BT_4011, site-specific DNA-methyltransferase (adenine-specific) (EC 2.1.1.72), Bacteroides thetaiotaomicron

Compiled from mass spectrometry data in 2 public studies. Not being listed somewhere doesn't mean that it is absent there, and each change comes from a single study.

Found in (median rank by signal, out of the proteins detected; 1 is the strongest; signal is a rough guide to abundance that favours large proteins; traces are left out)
  cultured cells (Bacteroides thetaiotaomicron with Agathobacter rectalis) — #1300 of 2000 (1 study)
  cultured cells — #1300 of 2000 (1 study)

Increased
  egg-white protein vs glucose as sole carbon source, in Bacteroides thetaiotaomicron VPI-5482 cultures in minimal medium: 3.5× (n=3)
  mucin vs glucose as sole carbon source, in Bacteroides thetaiotaomicron VPI-5482 cultures in minimal medium: 3.1× (n=3)
  soy protein vs glucose as sole carbon source, in Bacteroides thetaiotaomicron VPI-5482 cultures in minimal medium: 3.8× (n=3)